## Rattus norvegicus Tpp2 (Tripeptidyl-peptidase 2)

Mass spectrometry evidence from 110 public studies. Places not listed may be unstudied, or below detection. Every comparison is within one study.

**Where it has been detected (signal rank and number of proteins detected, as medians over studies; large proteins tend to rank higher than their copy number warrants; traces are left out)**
spermatids | #30 of 4200 (1 study)
spermatocytes | #44 of 4300 (1 study)
Sertoli cells | #140 of 4400 (1 study)
RCS cells | #150 of 3400 (1 study)
ovary | #130 of 2400 (1 study)
lateral septum | #210 of 3800 (1 study)
primitive heart tube | #350 of 7100 (1 study)
heart primordium | #370 of 7200 (1 study)
right atrium | #350 of 5700 (1 study)
frontal cortex | #350 of 5800 (2 studies, 130 to 570)
left atrium | #350 of 5600 (1 study)
medial prefrontal cortex | #350 of 4500 (1 study)
cardiomyocyte-neuron co-culture | #270 of 2500 (1 study)
astrocytes | #340 of 3700 (1 study)
oligodendrocyte precursor cells | #340 of 3400 (1 study)
thymus | #380 of 3800 (1 study)
INS-1 832/13 cells | #350 of 3200 (1 study)
cardiac fibroblasts | #340 of 2800 (1 study)
cortical neurons | #370 of 3300 (2 studies, 340 to 400)
left ventricle | #480 of 5400 (1 study)
testis | #360 of 3000 (4 studies, 240 to 400)
cardiomyocytes | #390 of 3500 (4 studies, 180 to 1100)
right ventricle | #410 of 3200 (2 studies, 320 to 500)
INS-1E cells | #580 of 6300 (2 studies, 180 to 990)
bone marrow mesenchymal stromal cells | #690 of 7300 (1 study)
medial amygdala | #550 of 4500 (1 study)
neurointermediate lobe of pituitary | #710 of 7400 (2 studies, 420 to 1000)
R28 cells | #560 of 4200 (1 study)
hippocampus | #570 of 4200 (10 studies, middle half 380 to 700)
heart left ventricle | #540 of 3300 (4 studies, 210 to 1100)
heart ventricle | #490 of 2100 (1 study)
nucleus accumbens | #820 of 5900 (2 studies, 330 to 1300)
neocortex | #630 of 3300 (1 study)
INS-1 cells | #810 of 5000 (1 study)
PC12 cells | #730 of 3600 (3 studies, 330 to 1000)
C6 cells | #480 of 1300 (1 study)
submandibular gland | #900 of 4700 (1 study)
visual cortex | #590 of 1900 (1 study)
atrial cardiomyocytes | #910 of 4400 (1 study)
NR8383 macrophages | #500 of 1300 (1 study)
cultured neuronal cells | #1100 of 6300 (1 study)
NR8383 cells | #890 of 3700 (2 studies, 470 to 1300)
cerebellum molecular layer | #1100 of 5100 (1 study)
skeletal muscle | #800 of 2600 (2 studies, 760 to 840)
cerebrospinal fluid | #500 of 990 (1 study)
cerebellar white matter | #1100 of 4900 (1 study)
spinal cord | #1200 of 5500 (4 studies, 1200 to 2700)
heart | #770 of 2100 (13 studies, middle half 570 to 890)
prostate | #1000 of 3900 (1 study)
blood | #620 of 1400 (1 study)
cochlea | #790 of 2000 (1 study)
skin | #490 of 780 (1 study)
brain | #980 of 3000 (8 studies, middle half 610 to 1100)
kidney | #1200 of 4000 (6 studies, 670 to 1300)
cerebral cortex | #1200 of 3900 (1 study)
primary hepatocytes | #890 of 2200 (1 study)
liver | #1100 of 3300 (12 studies, middle half 850 to 1200)
trigeminal ganglion | #1400 of 4800 (1 study)
lung | #1500 of 5100 (3 studies, 1300 to 1900)
muscle | #880 of 1400 (1 study)
spleen | #1200 of 2600 (1 study)
spinal dorsal horn | #1100 of 1700 (1 study)
kidney tubules | #2600 of 5900 (1 study)
glomerulus | #2700 of 6200 (1 study)

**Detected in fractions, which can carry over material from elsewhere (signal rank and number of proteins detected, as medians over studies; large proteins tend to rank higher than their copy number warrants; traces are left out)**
cultured neurons, membranes | #82 of 2300 (1 study)
frontal cortex, synaptosomes | #220 of 6700 (1 study)
hippocampus, synaptoneurosomes | #270 of 3800 (1 study)
INS-1E cells, cytoplasm | #510 of 6800 (1 study)
prefrontal cortex, cytosol | #220 of 1200 (2 studies)
L6 myoblasts, membranes | #590 of 6200 (1 study)
PC12 cells, culture medium | #340 of 1900 (1 study)
cultured neuronal cells, culture medium | #520 of 2900 (1 study)
spermatids, manchette | #450 of 1700 (1 study)
hippocampus, synaptosomes | #560 of 2100 (1 study)
right ventricle, mitochondria | #600 of 2500 (1 study)
liver, microsomes | #1300 of 5400 (1 study)
INS-1E cells, membranes | #1900 of 9300 (1 study)

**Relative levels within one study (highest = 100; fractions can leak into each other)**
testis 100, brain 29, skeletal muscle 26, liver 19, down to lung 10
testis 100, skeletal muscle 30, kidney 26, lung 15
testis 100, brain 37, liver 31, kidney 28
angiotumoroids 100, microvascular fragment spheroids 84, tumor cell spheroids 34
fractions of INS-1E cells: cytoplasm 100, whole 37, membranes 15, nucleus 3

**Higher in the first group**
angiotumoroid (tumor cells plus microvascular fragments) vs tumor cell spheroid, in angiotumoroids of primary rat breast tumor cells co-cultured with adipose-derived microvascular fragments in low-attachment culture vs spheroids of primary rat breast tumor cells grown in low-attachment culture: 3× (n=4)
amphetamine (4 mg/kg daily, 10 days) vs saline control, in liver microsomal fraction of adult male Wistar rats: 2.7× (n=3)
morphine (10 mg/kg daily, 10 days) vs saline control, in liver microsomal fraction of adult male Wistar rats: 4.8× (n=3)

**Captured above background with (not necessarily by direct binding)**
AKAP2 immunoprecipitation vs control IgG, in anti-AKAP2 immunoprecipitations from primary rat cardiac fibroblasts: quantified only in AKAP2 IP (n=3)

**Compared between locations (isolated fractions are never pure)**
defect callus with scaffold vs contralateral bone, diabetic rats, 21 days, in femoral bone tissue of rats: 1.4× lower (n=4)
cytoplasm vs total lysate, in Rattus norvegicus INS-1E cells: 2.1× higher (n=3)
membrane fraction vs total lysate, in Rattus norvegicus INS-1E cells: 3× lower (n=3)
nucleus vs total lysate, in Rattus norvegicus INS-1E cells: 12× lower (n=3)
lung vs kidney, in Rattus norvegicus: 1.8× lower (n=4)
testis vs liver, both fresh frozen, in Rattus norvegicus: 5.9× higher (n=4)
testis vs kidney, in Rattus norvegicus: 2× higher (n=4)
testis vs liver, in Rattus norvegicus: 2.7× higher (n=3)